Bacillus subtilis ypjQ, Uncharacterized protein YpjQ [P54173]

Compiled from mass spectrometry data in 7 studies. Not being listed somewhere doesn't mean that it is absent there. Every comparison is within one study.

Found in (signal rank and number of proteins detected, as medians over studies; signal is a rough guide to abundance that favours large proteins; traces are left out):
  pellicle biofilm; #700 of 2500 (1 study)
  cultured cells; #830 of 1700 (4 studies, 390 to 1100)
  spores and germinating cells; #960 of 1500 (1 study)

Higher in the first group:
  Bacillus subtilis PY79 wild-type cells | 3% ethanol (60 min) vs untreated | 5x (n=3)
  Bacillus subtilis PY79 cells with clean deletion of rsbRA-rsbS and all other stressosome components | 3% ethanol (60 min) vs untreated, in stressosome deletion strain | 3.6x (n=3)
  Bacillus subtilis PY79 cells with stop codons in rsbRA and rsbS and deletion of other stressosome components | 3% ethanol (60 min) vs untreated, in rsbRA/rsbS stop-codon strain | 3.4x (n=3)
  Bacillus subtilis cultures grown in LB medium at 37 °C | 60 min at 54 °C vs before heat shock, wild type | 3.5x (n=3)
  Bacillus subtilis cultures grown in LB medium at 37 °C | 30 min at 54 °C vs before heat shock, ymcA deletion | 5.5x (n=3)
  Bacillus subtilis cultures grown in LB medium at 37 °C | 60 min at 54 °C vs before heat shock, ymcA deletion | 7.9x (n=3)